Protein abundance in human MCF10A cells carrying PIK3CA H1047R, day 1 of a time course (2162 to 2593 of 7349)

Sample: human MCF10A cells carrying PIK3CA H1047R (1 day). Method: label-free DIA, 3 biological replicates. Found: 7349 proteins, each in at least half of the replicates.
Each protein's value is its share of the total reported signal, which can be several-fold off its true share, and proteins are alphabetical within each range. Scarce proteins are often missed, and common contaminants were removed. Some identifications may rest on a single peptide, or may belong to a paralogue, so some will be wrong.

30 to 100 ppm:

| gene | accession | name |
| --- | --- | --- |
| A0A1B0GUL7 | A0A1B0GUL7 | Protein kinase domain-containing protein |
| A0A1W2PRB8 | A0A1W2PRB8 | Cofactor required for Sp1 transcriptional activation subunit 6 |
| AAGAB | Q6PD74 | Alpha- and gamma-adaptin-binding protein p34 |
| AATF | Q9NY61 | Protein AATF |
| ABHD10 | Q9NUJ1 | Palmitoyl-protein thioesterase ABHD10, mitochondrial |
| ABHD11 | Q8NFV4 | sn-1-specific diacylglycerol lipase ABHD11 |
| ABHD14B | Q96IU4 | Putative protein-lysine deacylase ABHD14B |
| ABI1 | Q8IZP0 | Abl interactor 1 |
| ACOT13 | Q9NPJ3 | Acyl-coenzyme A thioesterase 13 |
| ACTR1B | P42025 | Beta-centractin |
| ADD1 | P35611 | Alpha-adducin |
| ADPGK | Q9BRR6 | ADP-dependent glucokinase |
| AHCYL2 | Q96HN2 | Adenosylhomocysteinase 3 |
| AKAP12 | Q02952 | A-kinase anchor protein 12 |
| AKAP13 | Q12802 | A-kinase anchor protein 13 |
| AKR7A2 | O43488 | Aflatoxin B1 aldehyde reductase member 2 |
| ALDH3A1 | P30838 | Aldehyde dehydrogenase, dimeric NADP-preferring |
| ANKFY1 | Q9P2R3 | Rabankyrin-5 |
| AP1S1 | P61966 | AP-1 complex subunit sigma-1A |
| AP2S1 | P53680 | AP-2 complex subunit sigma |
| ARFGAP1 | Q8N6T3 | ADP-ribosylation factor GTPase-activating protein 1 |
| ARFGEF1 | Q9Y6D6 | Brefeldin A-inhibited guanine nucleotide-exchange protein 1 |
| ARHGAP18 | Q8N392 | Rho GTPase-activating protein 18 |
| ARHGEF16 | Q5VV41 | Rho guanine nucleotide exchange factor 16 |
| ARID1A | O14497 | AT-rich interactive domain-containing protein 1A |
| ARL3 | P36405 | ADP-ribosylation factor-like protein 3 |
| ASAH1 | Q13510 | Acid ceramidase |
| ATAD3B | Q5T9A4 | ATPase family AAA domain-containing protein 3B |
| ATG7 | O95352 | Ubiquitin-like modifier-activating enzyme ATG7 |
| ATP2B4 | P23634 | Plasma membrane calcium-transporting ATPase 4 |
| ATP6V0A1 | Q93050 | V-type proton ATPase 116 kDa subunit a 1 |
| ATXN2 | A0A2R8Y5A6 | Ataxin-2 |
| BAZ1A | Q9NRL2 | Bromodomain adjacent to zinc finger domain protein 1A |
| BLMH | Q13867 | Bleomycin hydrolase |
| BRD4 | O60885 | Bromodomain-containing protein 4 |
| BROX | Q5VW32 | BRO1 domain-containing protein BROX |
| BTF3L4 | Q96K17 | Transcription factor BTF3 homolog 4 |
| C11orf98 | E9PRG8 | Uncharacterized protein C11orf98 |
| CAB39L | Q9H9S4 | Calcium-binding protein 39-like |
| CAMSAP2 | Q08AD1 | Calmodulin-regulated spectrin-associated protein 2 |
| CARHSP1 | Q9Y2V2 | Calcium-regulated heat-stable protein 1 |
| CASP4 | P49662 | Caspase-4 |
| CBFB | Q13951 | Core-binding factor subunit beta |
| CCDC22 | O60826 | Coiled-coil domain-containing protein 22 |
| CDK2 | P24941 | Cyclin-dependent kinase 2 |
| CDK4 | P11802 | Cyclin-dependent kinase 4 |
| CDK5RAP3 | Q96JB5 | CDK5 regulatory subunit-associated protein 3 |
| CDK9 | P50750 | Cyclin-dependent kinase 9 |
| CELF1 | Q92879 | CUGBP Elav-like family member 1 |
| CHCHD1 | Q96BP2 | Small ribosomal subunit protein mS37 |
| CHCHD3 | Q9NX63 | MICOS complex subunit MIC19 |
| CHD1L | Q86WJ1 | Chromodomain-helicase-DNA-binding protein 1-like |
| CHP1 | Q99653 | Calcineurin B homologous protein 1 |
| CHTOP | Q9Y3Y2 | Chromatin target of PRMT1 protein |
| CISD2 | Q8N5K1 | CDGSH iron-sulfur domain-containing protein 2 |
| CLN6 | Q9NWW5 | Ceroid-lipofuscinosis neuronal protein 6 |
| COASY | Q13057 | Bifunctional coenzyme A synthase |
| COG2 | Q14746 | Conserved oligomeric Golgi complex subunit 2 |
| COG4 | Q9H9E3 | Conserved oligomeric Golgi complex subunit 4 |
| COL12A1 | Q99715 | Collagen alpha-1(XII) chain |
| COPS7A | Q9UBW8 | COP9 signalosome complex subunit 7a |
| CORO1A | P31146 | Coronin-1A |
| CORO7-PAM16 | A0A0A6YYL4 | Coronin |
| CPSF3 | Q9UKF6 | Cleavage and polyadenylation specificity factor subunit 3 |
| CPSF7 | Q8N684 | Cleavage and polyadenylation specificity factor subunit 7 |
| CRYBG2 | Q8N1P7 | Beta/gamma crystallin domain-containing protein 2 |
| CRYZ | Q08257 | Quinone oxidoreductase |
| CSNK1D | P48730 | Casein kinase I isoform delta |
| CSNK2B | P67870 | Casein kinase II subunit beta |
| CTBP2 | P56545 | C-terminal-binding protein 2 |
| CTR9 | Q6PD62 | RNA polymerase-associated protein CTR9 homolog |
| CTSZ | Q9UBR2 | Cathepsin Z |
| CUL4A | Q13619 | Cullin-4A |
| DBT | P11182 | Lipoamide acyltransferase component of branched-chain alpha-keto acid dehydrogenase complex, mitochondrial |
| DCTD | P32321 | Deoxycytidylate deaminase |
| DCTN3 | O75935 | Dynactin subunit 3 |
| DCTN4 | Q9UJW0 | Dynactin subunit 4 |
| DCXR | Q7Z4W1 | L-xylulose reductase |
| DDRGK1 | Q96HY6 | DDRGK domain-containing protein 1 |
| DDX10 | Q13206 | Probable ATP-dependent RNA helicase DDX10 |
| DDX41 | Q9UJV9 | Probable ATP-dependent RNA helicase DDX41 |
| DDX52 | Q9Y2R4 | Probable ATP-dependent RNA helicase DDX52 |
| DDX56 | Q9NY93 | Probable ATP-dependent RNA helicase DDX56 |
| DERPC | P0CG12 | Decreased expression in renal and prostate cancer protein |
| DHRS7B | Q6IAN0 | Dehydrogenase/reductase SDR family member 7B |
| DLG1 | Q12959 | Disks large homolog 1 |
| DNAJC2 | Q99543 | DnaJ homolog subfamily C member 2 |
| DOHH | Q9BU89 | Deoxyhypusine hydroxylase |
| DPP9 | Q86TI2 | Dipeptidyl peptidase 9 |
| DVL2 | O14641 | Segment polarity protein dishevelled homolog DVL-2 |
| E9PSI1 | E9PSI1 | Transmembrane 9 superfamily member |
| EIF2B2 | P49770 | Translation initiation factor eIF2B subunit beta |
| EIF2B5 | Q13144 | Translation initiation factor eIF2B subunit epsilon |
| EIF2D | P41214 | Eukaryotic translation initiation factor 2D |
| EMC2 | Q15006 | ER membrane protein complex subunit 2 |
| EPB41L2 | E9PHY5 | Band 4.1-like protein 2 |
| EPB41L4B | Q9H329 | Band 4.1-like protein 4B |
| EPHB2 | P29323 | Ephrin type-B receptor 2 |
| ERAL1 | O75616 | GTPase Era, mitochondrial |
| ERC1 | Q8IUD2 | ELKS/Rab6-interacting/CAST family member 1 |
| FAF1 | Q9UNN5 | FAS-associated factor 1 |
| FAM114A1 | Q8IWE2 | Protein NOXP20 |
| FAM114A2 | Q9NRY5 | Protein FAM114A2 |
| FAM3C | Q92520 | Protein FAM3C |
| FAM50A | Q14320 | Protein FAM50A |
| FAM91A1 | Q658Y4 | Protein FAM91A1 |
| FAM98B | Q52LJ0 | Protein FAM98B |
| FASTKD5 | Q7L8L6 | FAST kinase domain-containing protein 5, mitochondrial |
| FBLIM1 | Q8WUP2 | Filamin-binding LIM protein 1 |
| FECH | P22830 | Ferrochelatase, mitochondrial |
| FKBP8 | Q14318 | Peptidyl-prolyl cis-trans isomerase FKBP8 |
| FSIP2 | Q5CZC0 | Fibrous sheath-interacting protein 2 |
| FTH1 | P02794 | Ferritin heavy chain |
| GABARAPL2 | P60520 | Gamma-aminobutyric acid receptor-associated protein-like 2 |
| GADD45GIP1 | Q8TAE8 | Large ribosomal subunit protein mL64 |
| GAR1 | Q9NY12 | H/ACA ribonucleoprotein complex subunit 1 |
| GATAD2B | Q8WXI9 | Transcriptional repressor p66-beta |
| GEMIN4 | P57678 | Gem-associated protein 4 |
| GET4 | Q7L5D6 | Golgi to ER traffic protein 4 homolog |
| GGA1 | Q9UJY5 | ADP-ribosylation factor-binding protein GGA1 |
| GMDS | O60547 | GDP-mannose 4,6 dehydratase |
| GNA13 | Q14344 | Guanine nucleotide-binding protein subunit alpha-13 |
| GOLGA5 | Q8TBA6 | Golgin subfamily A member 5 |
| GOPC | Q9HD26 | Golgi-associated PDZ and coiled-coil motif-containing protein |
| GSDME | O60443 | Gasdermin-E |
| GTF3C1 | Q12789 | General transcription factor 3C polypeptide 1 |
| HARS2 | P49590 | Histidine--tRNA ligase, mitochondrial |
| HAT1 | O14929 | Histone acetyltransferase type B catalytic subunit |
| HDAC1 | Q13547 | Histone deacetylase 1 |
| HEBP1 | Q9NRV9 | Heme-binding protein 1 |
| HEXA | P06865 | Beta-hexosaminidase subunit alpha |
| HEXIM1 | O94992 | Protein HEXIM1 |
| HIBCH | Q6NVY1 | 3-hydroxyisobutyryl-CoA hydrolase, mitochondrial |
| HIGD1A | Q9Y241 | HIG1 domain family member 1A, mitochondrial |
| HMGB2 | P26583 | High mobility group protein B2 |
| HMGN1 | P05114 | Non-histone chromosomal protein HMG-14 |
| HNRNPH2 | P55795 | Heterogeneous nuclear ribonucleoprotein H2 |
| HSPA14 | Q0VDF9 | Heat shock 70 kDa protein 14 |
| IGBP1 | P78318 | Immunoglobulin-binding protein 1 |
| IK | Q13123 | Protein Red |
| IKBKB | O14920 | Inhibitor of nuclear factor kappa-B kinase subunit beta |
| INPP4B | O15327 | Inositol polyphosphate 4-phosphatase type II |
| IRGQ | Q8WZA9 | Immunity-related GTPase family Q protein |
| IST1 | P53990 | IST1 homolog |
| ITPK1 | Q13572 | Inositol-tetrakisphosphate 1-kinase |
| IVD | P26440 | Isovaleryl-CoA dehydrogenase, mitochondrial |
| KAT7 | O95251 | Histone acetyltransferase KAT7 |
| KDM1A | O60341 | Lysine-specific histone demethylase 1A |
| KGD4 | P82909 | Alpha-ketoglutarate dehydrogenase component 4 |
| KIAA1217 | Q5T5P2 | Sickle tail protein homolog |
| KIF11 | P52732 | Kinesin-like protein KIF11 |
| KIF1C | O43896 | Kinesin-like protein KIF1C |
| KIF2A | A0A6Q8PFA6 | Kinesin-like protein |
| KIF3A | Q9Y496 | Kinesin-like protein KIF3A |
| KLC2 | Q9H0B6 | Kinesin light chain 2 |
| KPNA1 | P52294 | Importin subunit alpha-5 |
| KYAT3 | Q6YP21 | Kynurenine--oxoglutarate transaminase 3 |
| LAMB1 | P07942 | Laminin subunit beta-1 |
| LAS1L | Q9Y4W2 | Ribosomal biogenesis protein LAS1L |
| LGALS3BP | Q08380 | Galectin-3-binding protein |
| LMBRD1 | Q9NUN5 | Lysosomal cobalamin transport escort protein LMBD1 |
| LPCAT1 | Q8NF37 | Lysophosphatidylcholine acyltransferase 1 |
| LRRK1 | Q38SD2 | Leucine-rich repeat serine/threonine-protein kinase 1 |
| LSM1 | O15116 | U6 snRNA-associated Sm-like protein LSm1 |
| LSM5 | Q9Y4Y9 | U6 snRNA-associated Sm-like protein LSm5 |
| LSM6 | P62312 | U6 snRNA-associated Sm-like protein LSm6 |
| LSM8 | O95777 | U6 snRNA-associated Sm-like protein LSm8 |
| LUC7L2 | Q9Y383 | Putative RNA-binding protein Luc7-like 2 |
| LUC7L3 | O95232 | Luc7-like protein 3 |
| LZIC | Q8WZA0 | Protein LZIC |
| MAL2 | Q969L2 | Protein MAL2 |
| MAP7 | Q14244 | Ensconsin |
| MARK2 | E7ETY4 | Non-specific serine/threonine protein kinase |
| MBNL1 | Q9NR56 | Muscleblind-like protein 1 |
| MCMBP | Q9BTE3 | Mini-chromosome maintenance complex-binding protein |
| MED30 | Q96HR3 | Mediator of RNA polymerase II transcription subunit 30 |
| METAP1 | P53582 | Methionine aminopeptidase 1 |
| METTL1 | Q9UBP6 | tRNA (guanine-N(7)-)-methyltransferase |
| METTL13 | Q8N6R0 | eEF1A lysine and N-terminal methyltransferase |
| MGAT1 | P26572 | Alpha-1,3-mannosyl-glycoprotein 2-beta-N-acetylglucosaminyltransferase |
| MICALL1 | Q8N3F8 | MICAL-like protein 1 |
| MIX23 | Q4VC31 | Protein MIX23 |
| MOB1B | Q7L9L4 | MOB kinase activator 1B |
| MOCOS | Q96EN8 | Molybdenum cofactor sulfurase |
| MON1A | Q86VX9 | Vacuolar fusion protein MON1 homolog A |
| MPC1 | Q9Y5U8 | Mitochondrial pyruvate carrier 1 |
| MRPL11 | Q9Y3B7 | Large ribosomal subunit protein uL11m |
| MRPL22 | Q9NWU5 | Large ribosomal subunit protein uL22m |
| MRPL41 | Q8IXM3 | Large ribosomal subunit protein mL41 |
| MRPL49 | Q13405 | Large ribosomal subunit protein mL49 |
| MRPS26 | Q9BYN8 | Small ribosomal subunit protein mS26 |
| MRPS31 | Q92665 | Small ribosomal subunit protein mS31 |
| MRRF | Q96E11 | Ribosome-recycling factor, mitochondrial |
| MTCH1 | Q9NZJ7 | Mitochondrial carrier homolog 1 |
| MTX2 | O75431 | Metaxin-2 |
| MVK | Q03426 | Mevalonate kinase |
| MYADM | Q96S97 | Myeloid-associated differentiation marker |
| NAA35 | Q5VZE5 | N-alpha-acetyltransferase 35, NatC auxiliary subunit |
| NCAPG | Q9BPX3 | Condensin complex subunit 3 |
| NDC1 | Q9BTX1 | Nucleoporin NDC1 |
| NDRG3 | Q9UGV2 | Protein NDRG3 |
| NDUFA2 | O43678 | NADH dehydrogenase [ubiquinone] 1 alpha subcomplex subunit 2 |
| NDUFAF4 | Q9P032 | NADH dehydrogenase [ubiquinone] 1 alpha subcomplex assembly factor 4 |
| NDUFB11 | Q9NX14 | NADH dehydrogenase [ubiquinone] 1 beta subcomplex subunit 11, mitochondrial |
| NDUFB6 | O95139 | NADH dehydrogenase [ubiquinone] 1 beta subcomplex subunit 6 |
| NDUFB8 | O95169 | NADH dehydrogenase [ubiquinone] 1 beta subcomplex subunit 8, mitochondrial |
| NDUFS5 | O43920 | NADH dehydrogenase [ubiquinone] iron-sulfur protein 5 |
| NFKB1 | P19838 | Nuclear factor NF-kappa-B p105 subunit |
| NHERF2 | Q15599 | Na(+)/H(+) exchange regulatory cofactor NHE-RF2 |
| NIP7 | Q9Y221 | 60S ribosome subunit biogenesis protein NIP7 homolog |
| NIPSNAP1 | Q9BPW8 | Protein NipSnap homolog 1 |
| NOB1 | Q9ULX3 | RNA-binding protein NOB1 |
| NOC3L | Q8WTT2 | Nucleolar complex protein 3 homolog |
| NOL10 | Q9BSC4 | Nucleolar protein 10 |
| NRBP1 | Q9UHY1 | Nuclear receptor-binding protein |
| NT5C2 | P49902 | Cytosolic purine 5'-nucleotidase |
| NT5DC1 | Q5TFE4 | 5'-nucleotidase domain-containing protein 1 |
| NTMT1 | Q9BV86 | N-terminal Xaa-Pro-Lys N-methyltransferase 1 |
| NTPCR | Q9BSD7 | Cancer-related nucleoside-triphosphatase |
| NUBP2 | Q9Y5Y2 | Cytosolic Fe-S cluster assembly factor NUBP2 |
| NUCB2 | P80303 | Nucleobindin-2 |
| NUDT19 | A8MXV4 | Acyl-coenzyme A diphosphatase NUDT19 |
| NUP85 | Q9BW27 | Nuclear pore complex protein Nup85 |
| NUP88 | Q99567 | Nuclear pore complex protein Nup88 |
| OGFR | Q9NZT2 | Opioid growth factor receptor |
| OGT | O15294 | UDP-N-acetylglucosamine--peptide N-acetylglucosaminyltransferase 110 kDa subunit |
| OSBPL10 | Q9BXB5 | Oxysterol-binding protein-related protein 10 |
| OSBPL8 | Q9BZF1 | Oxysterol-binding protein-related protein 8 |
| OXNAD1 | Q96HP4 | Oxidoreductase NAD-binding domain-containing protein 1 |
| P3H1 | Q32P28 | Prolyl 3-hydroxylase 1 |
| PABPN1 | Q86U42 | Polyadenylate-binding protein 2 |
| PAF1 | Q8N7H5 | RNA polymerase II-associated factor 1 homolog |
| PALS1 | Q8N3R9 | Protein PALS1 |
| PAWR | Q96IZ0 | PRKC apoptosis WT1 regulator protein |
| PDHX | O00330 | Pyruvate dehydrogenase protein X component, mitochondrial |
| PDS5B | Q9NTI5 | Sister chromatid cohesion protein PDS5 homolog B |
| PEPD | P12955 | Xaa-Pro dipeptidase |
| PEX14 | O75381 | Peroxisomal membrane protein PEX14 |
| PFDN4 | Q9NQP4 | Prefoldin subunit 4 |
| PGP | A6NDG6 | Glycerol-3-phosphate phosphatase |
| PGRMC2 | O15173 | Membrane-associated progesterone receptor component 2 |
| PHPT1 | Q9NRX4 | 14 kDa phosphohistidine phosphatase |
| PI4K2A | Q9BTU6 | Phosphatidylinositol 4-kinase type 2-alpha |
| PIGS | Q96S52 | GPI-anchor transamidase component PIGS |
| PIK3C2A | O00443 | Phosphatidylinositol 4-phosphate 3-kinase C2 domain-containing subunit alpha |
| PIN1 | Q13526 | Peptidyl-prolyl cis-trans isomerase NIMA-interacting 1 |
| PIR | O00625 | Pirin |
| PLEKHG3 | A1L390 | Pleckstrin homology domain-containing family G member 3 |
| PLRG1 | O43660 | Pleiotropic regulator 1 |
| PNPLA6 | Q8IY17 | Patatin-like phospholipase domain-containing protein 6 |
| PNPO | Q9NVS9 | Pyridoxine-5'-phosphate oxidase |
| POLD1 | P28340 | DNA polymerase delta catalytic subunit |
| POLR1B | Q9H9Y6 | DNA-directed RNA polymerase I subunit RPA2 |
| POLR2E | P19388 | DNA-directed RNA polymerases I, II, and III subunit RPABC1 |
| POLR2H | P52434 | DNA-directed RNA polymerases I, II, and III subunit RPABC3 |
| PPP2R2D | Q66LE6 | Serine/threonine-protein phosphatase 2A 55 kDa regulatory subunit B delta isoform |
| PPP2R5C | Q13362 | Serine/threonine-protein phosphatase 2A 56 kDa regulatory subunit gamma isoform |
| PPP2R5E | Q16537 | Serine/threonine-protein phosphatase 2A 56 kDa regulatory subunit epsilon isoform |
| PPP4C | P60510 | Serine/threonine-protein phosphatase 4 catalytic subunit |
| PPP6C | O00743 | Serine/threonine-protein phosphatase 6 catalytic subunit |
| PPP6R3 | Q5H9R7 | Serine/threonine-protein phosphatase 6 regulatory subunit 3 |
| PPT1 | P50897 | Palmitoyl-protein thioesterase 1 |
| PPWD1 | Q96BP3 | Peptidylprolyl isomerase domain and WD repeat-containing protein 1 |
| PQBP1 | O60828 | Polyglutamine-binding protein 1 |
| PRKACA | P17612 | cAMP-dependent protein kinase catalytic subunit alpha |
| PRKCD | Q05655 | Protein kinase C delta type |
| PRMT3 | O60678 | Protein arginine N-methyltransferase 3 |
| PRORP | O15091 | Mitochondrial ribonuclease P catalytic subunit |
| PROSER2 | Q86WR7 | Proline and serine-rich protein 2 |
| PRPF31 | Q8WWY3 | U4/U6 small nuclear ribonucleoprotein Prp31 |
| PSMD9 | O00233 | 26S proteasome non-ATPase regulatory subunit 9 |
| PSMG1 | O95456 | Proteasome assembly chaperone 1 |
| PSPH | P78330 | Phosphoserine phosphatase |
| PTGFRN | Q9P2B2 | Prostaglandin F2 receptor negative regulator |
| PTGR1 | Q14914 | Prostaglandin reductase 1 |
| PTK7 | Q13308 | Inactive tyrosine-protein kinase 7 |
| PTMS | P20962 | Parathymosin |
| PTPRF | P10586 | Receptor-type tyrosine-protein phosphatase F |
| PUM1 | Q14671 | Pumilio homolog 1 |
| PUS1 | Q9Y606 | Pseudouridylate synthase 1 homolog |
| PWP1 | Q13610 | Periodic tryptophan protein 1 homolog |
| PYCR1 | P32322 | Pyrroline-5-carboxylate reductase 1, mitochondrial |
| PYCR3 | Q53H96 | Pyrroline-5-carboxylate reductase 3 |
| QTRT2 | Q9H974 | Queuine tRNA-ribosyltransferase accessory subunit 2 |
| RAB13 | P51153 | Ras-related protein Rab-13 |
| RAB32 | Q13637 | Ras-related protein Rab-32 |
| RAB3D | O95716 | Ras-related protein Rab-3D |
| RAB5A | P20339 | Ras-related protein Rab-5A |
| RABGAP1 | Q9Y3P9 | Rab GTPase-activating protein 1 |
| RAE1 | P78406 | mRNA export factor RAE1 |
| RAI14 | Q9P0K7 | Ankycorbin |
| RALA | P11233 | Ras-related protein Ral-A |
| RANBP3 | Q9H6Z4 | Ran-binding protein 3 |
| RAP2C | Q9Y3L5 | Ras-related protein Rap-2c |
| RASA1 | P20936 | Ras GTPase-activating protein 1 |
| RBM34 | P42696 | RNA-binding protein 34 |
| RCL1 | Q9Y2P8 | RNA 3'-terminal phosphate cyclase-like protein |
| RCN2 | Q14257 | Reticulocalbin-2 |
| REEP5 | Q00765 | Receptor expression-enhancing protein 5 |
| RER1 | O15258 | Protein RER1 |
| RFC5 | P40937 | Replication factor C subunit 5 |
| RHEB | Q15382 | GTP-binding protein Rheb |
| RHOG | P84095 | Rho-related GTP-binding protein RhoG |
| RHOT2 | Q8IXI1 | Mitochondrial Rho GTPase 2 |
| RMDN1 | Q96DB5 | Regulator of microtubule dynamics protein 1 |
| RNF213 | Q63HN8 | E3 ubiquitin-protein ligase RNF213 |
| ROCK1 | Q13464 | Rho-associated protein kinase 1 |
| RPL22L1 | Q6P5R6 | Ribosomal protein eL22-like |
| RPS6KB1 | P23443 | Ribosomal protein S6 kinase beta-1 |
| SAMD9 | Q5K651 | Sterile alpha motif domain-containing protein 9 |
| SART1 | O43290 | U4/U6.U5 tri-snRNP-associated protein 1 |
| SCD | O00767 | Stearoyl-CoA desaturase |
| SCPEP1 | Q9HB40 | Retinoid-inducible serine carboxypeptidase |
| SCRN3 | Q0VDG4 | Secernin-3 |
| SCYL2 | Q6P3W7 | SCY1-like protein 2 |
| SEC24D | O94855 | Protein transport protein Sec24D |
| SELENBP1 | Q13228 | Methanethiol oxidase |
| SETD3 | Q86TU7 | Actin-histidine N-methyltransferase |
| SF3A2 | Q15428 | Splicing factor 3A subunit 2 |
| SF3B4 | Q15427 | Splicing factor 3B subunit 4 |
| SGPL1 | O95470 | Sphingosine-1-phosphate lyase 1 |
| SH2D4A | Q9H788 | SH2 domain-containing protein 4A |
| SLC27A6 | Q9Y2P4 | Long-chain fatty acid transport protein 6 |
| SLC2A1 | P11166 | Solute carrier family 2, facilitated glucose transporter member 1 |
| SLC30A1 | Q9Y6M5 | Proton-coupled zinc antiporter SLC30A1 |
| SLC35B2 | Q8TB61 | Adenosine 3'-phospho 5'-phosphosulfate transporter 1 |
| SLC7A1 | P30825 | High affinity cationic amino acid transporter 1 |
| SMAP | O00193 | Small acidic protein |
| SMARCC1 | Q92922 | SWI/SNF complex subunit SMARCC1 |
| SMARCC2 | Q8TAQ2 | SWI/SNF complex subunit SMARCC2 |
| SMTN | P53814 | Smoothelin |
| SNAP29 | O95721 | Synaptosomal-associated protein 29 |
| SNRPB2 | P08579 | U2 small nuclear ribonucleoprotein B'' |
| SNX17 | Q15036 | Sorting nexin-17 |
| SNX27 | Q96L92 | Sorting nexin-27 |
| SOWAHC | Q53LP3 | Ankyrin repeat domain-containing protein SOWAHC |
| SPATS2L | Q9NUQ6 | SPATS2-like protein |
| SPCS3 | P61009 | Signal peptidase complex subunit 3 |
| SPECC1 | Q5M775 | Cytospin-B |
| SPINT1 | O43278 | Kunitz-type protease inhibitor 1 |
| SRA1 | Q9HD15 | Steroid receptor RNA activator 1 |
| SRC | P12931 | Proto-oncogene tyrosine-protein kinase Src |
| SRPK1 | Q96SB4 | SRSF protein kinase 1 |
| SRSF5 | Q13243 | Serine/arginine-rich splicing factor 5 |
| SRXN1 | Q9BYN0 | Sulfiredoxin-1 |
| STIM1 | Q13586 | Stromal interaction molecule 1 |
| STRN3 | Q13033 | Striatin-3 |
| STX12 | Q86Y82 | Syntaxin-12 |
| STX4 | Q12846 | Syntaxin-4 |
| STXBP3 | O00186 | Syntaxin-binding protein 3 |
| SUMO1 | P63165 | Small ubiquitin-related modifier 1 |
| SWAP70 | Q9UH65 | Switch-associated protein 70 |
| SYNJ2BP-COX16 | A0A087WYV9 | Cytochrome c oxidase assembly protein COX16 homolog, mitochondrial |
| SYPL1 | C9JYN0 | Synaptophysin-like protein 1 |
| TACC2 | E7EMZ9 | Transforming acidic coiled-coil-containing protein 2 |
| TADA2B | Q86TJ2 | Transcriptional adapter 2-beta |
| TANGO6 | Q9C0B7 | Transport and Golgi organization protein 6 homolog |
| TAOK3 | Q9H2K8 | Serine/threonine-protein kinase TAO3 |
| TBC1D2 | Q9BYX2 | TBC1 domain family member 2A |
| TBL2 | Q9Y4P3 | Transducin beta-like protein 2 |
| TCEA1 | P23193 | Transcription elongation factor A protein 1 |
| TELO2 | Q9Y4R8 | Telomere length regulation protein TEL2 homolog |
| TEX2 | Q8IWB9 | Testis-expressed protein 2 |
| TFIP11 | Q9UBB9 | Tuftelin-interacting protein 11 |
| THOC3 | Q96J01 | THO complex subunit 3 |
| TLE3 | Q04726 | Transducin-like enhancer protein 3 |
| TMEM214 | Q6NUQ4 | Transmembrane protein 214 |
| TMEM263 | Q8WUH6 | Transmembrane protein 263 |
| TMTC3 | Q6ZXV5 | Protein O-mannosyl-transferase TMTC3 |
| TNPO3 | Q9Y5L0 | Transportin-3 |
| TOLLIP | Q9H0E2 | Toll-interacting protein |
| TOM1 | O60784 | Target of Myb1 membrane trafficking protein |
| TOP2A | P11388 | DNA topoisomerase 2-alpha |
| TOR1AIP2 | Q8NFQ8 | Torsin-1A-interacting protein 2 |
| TPD52L1 | Q16890 | Tumor protein D53 |
| TPP1 | O14773 | Tripeptidyl-peptidase 1 |
| TRA2A | Q13595 | Transformer-2 protein homolog alpha |
| TRIP13 | Q15645 | Pachytene checkpoint protein 2 homolog |
| TRNT1 | Q96Q11 | CCA tRNA nucleotidyltransferase 1, mitochondrial |
| TSFM | P43897 | Elongation factor Ts, mitochondrial |
| TSPO | P30536 | Translocator protein |
| TTC27 | Q6P3X3 | Tetratricopeptide repeat protein 27 |
| TXNDC9 | O14530 | Thioredoxin domain-containing protein 9 |
| UBA3 | Q8TBC4 | NEDD8-activating enzyme E1 catalytic subunit |
| UBE2O | Q9C0C9 | (E3-independent) E2 ubiquitin-conjugating enzyme |
| UBE2Q1 | Q7Z7E8 | Ubiquitin-conjugating enzyme E2 Q1 |
| UBE2V2 | Q15819 | Ubiquitin-conjugating enzyme E2 variant 2 |
| UBE2Z | Q9H832 | Ubiquitin-conjugating enzyme E2 Z |
| UBE3A | Q05086 | Ubiquitin-protein ligase E3A |
| UBQLN4 | Q9NRR5 | Ubiquilin-4 |
| UBTF | E9PKP7 | Nucleolar transcription factor 1 |
| URI1 | O94763 | Unconventional prefoldin RPB5 interactor 1 |
| USP39 | Q53GS9 | Ubiquitin carboxyl-terminal hydrolase 39 |
| UTP18 | Q9Y5J1 | U3 small nucleolar RNA-associated protein 18 homolog |
| UTRN | P46939 | Utrophin |
| VPS25 | Q9BRG1 | Vacuolar protein-sorting-associated protein 25 |
| VPS26B | Q4G0F5 | Vacuolar protein sorting-associated protein 26B |
| VPS28 | Q9UK41 | Vacuolar protein sorting-associated protein 28 homolog |
| VPS35L | Q7Z3J2 | VPS35 endosomal protein-sorting factor-like |
| VPS45 | Q9NRW7 | Vacuolar protein sorting-associated protein 45 |
| VRK1 | Q99986 | Serine/threonine-protein kinase VRK1 |
| WDR11 | Q9BZH6 | WD repeat-containing protein 11 |
| WDR3 | Q9UNX4 | WD repeat-containing protein 3 |
| WDR55 | Q9H6Y2 | WD repeat-containing protein 55 |
| WNK1 | Q9H4A3 | Serine/threonine-protein kinase WNK1 |
| XPNPEP3 | Q9NQH7 | Xaa-Pro aminopeptidase 3 |
| XRCC4 | Q13426 | DNA repair protein XRCC4 |
| YLPM1 | P49750 | YLP motif-containing protein 1 |
| YTHDF3 | Q7Z739 | YTH domain-containing family protein 3 |
| ZC3H14 | Q6PJT7 | Zinc finger CCCH domain-containing protein 14 |
| ZMYND8 | H7C4X9 | Protein kinase C-binding protein 1 |
| ZNF638 | Q14966 | Zinc finger protein 638 |
| ZNF654 | Q8IZM8 | Zinc finger protein 654 |

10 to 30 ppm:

| gene | protein id | protein name |
| --- | --- | --- |
| ANXA8 | P13928 | Annexin A8 |
| ARL8B | Q9NVJ2 | ADP-ribosylation factor-like protein 8B |
| ARMC6 | Q6NXE6 | Armadillo repeat-containing protein 6 |
| CPD | O75976 | Carboxypeptidase D |
| DDI2 | Q5TDH0 | Protein DDI1 homolog 2 |
| KIAA1671 | Q9BY89 | Uncharacterized protein KIAA1671 |
| LIN7C | Q9NUP9 | Protein lin-7 homolog C |
| MINPP1 | Q9UNW1 | Multiple inositol polyphosphate phosphatase 1 |
| NUDCD3 | Q8IVD9 | NudC domain-containing protein 3 |
| NUMB | P49757 | Protein numb homolog |
| RMDN3 | Q96TC7 | Regulator of microtubule dynamics protein 3 |
| RRP15 | Q9Y3B9 | RRP15-like protein |
| SDCBP2 | Q9H190 | Syntenin-2 |
| SLC16A1 | P53985 | Monocarboxylate transporter 1 |
| SP100 | P23497 | Nuclear autoantigen Sp-100 |
| SSH3 | Q8TE77 | Protein phosphatase Slingshot homolog 3 |
| TMA7 | Q9Y2S6 | Translation machinery-associated protein 7 |
| TMED7 | Q9Y3B3 | Transmembrane emp24 domain-containing protein 7 |
| VPS33B | Q9H267 | Vacuolar protein sorting-associated protein 33B |